BT_1349 – dTDP-4-dehydrorhamnose epimerase-like protein, Bacteroides thetaiotaomicron

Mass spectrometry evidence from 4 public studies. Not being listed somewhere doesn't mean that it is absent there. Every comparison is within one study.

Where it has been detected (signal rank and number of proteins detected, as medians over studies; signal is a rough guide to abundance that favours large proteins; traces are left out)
• cultured cells; rank 1400 of 2000 (3 studies, 980 to 1400)

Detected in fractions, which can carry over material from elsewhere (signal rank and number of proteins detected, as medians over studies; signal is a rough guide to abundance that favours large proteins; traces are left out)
• cultured cells, membranes; rank 640 of 3200 (1 study)

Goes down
• rokA (glucokinase) deletion vs wild type [whole cells of Bacteroides thetaiotaomicron VPI-5482]: 1.6-fold (n=5)